# Palmitamide

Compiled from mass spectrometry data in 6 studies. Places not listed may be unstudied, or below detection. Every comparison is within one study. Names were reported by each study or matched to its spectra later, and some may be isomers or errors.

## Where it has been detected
* blood serum (Homo sapiens) | 3 studies
* blood plasma (Homo sapiens) | 1 study
* feces (Homo sapiens) | 1 study
* blood serum (Mus musculus) | 1 study

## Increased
* high-cellulose purified diet with 1.9% inulin vs low-fiber purified diet, both with anti-PD-1 — feces of female C57BL/6J mice bearing subcutaneous tumors — 2.7-fold (n=6)
* high-cellulose purified diet with 8% inulin vs low-fiber purified diet, both with anti-PD-1 — feces of female C57BL/6J mice bearing subcutaneous tumors — 11-fold (n=6)